# TRM1 (Tripartite terminase subunit 1), Human cytomegalovirus

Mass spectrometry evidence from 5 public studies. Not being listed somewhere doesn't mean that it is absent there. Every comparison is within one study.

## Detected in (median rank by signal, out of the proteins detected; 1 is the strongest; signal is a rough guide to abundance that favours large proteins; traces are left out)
  HFFF2 cells (Homo sapiens with Human betaherpesvirus 5) | #340 of 6800 (1 study)
  fibroblasts (Homo sapiens with human cytomegalovirus) | #790 of 6600 (1 study)
  HFFF-TERT fibroblasts (Homo sapiens with Human betaherpesvirus 5) | #1700 of 7000 (2 studies, 1300 to 2200)

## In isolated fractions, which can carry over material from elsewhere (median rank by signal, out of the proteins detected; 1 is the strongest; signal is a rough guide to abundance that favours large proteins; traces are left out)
  HF-TERT fibroblasts, cell surface (Homo sapiens with human cytomegalovirus) | #330 of 1700 (1 study)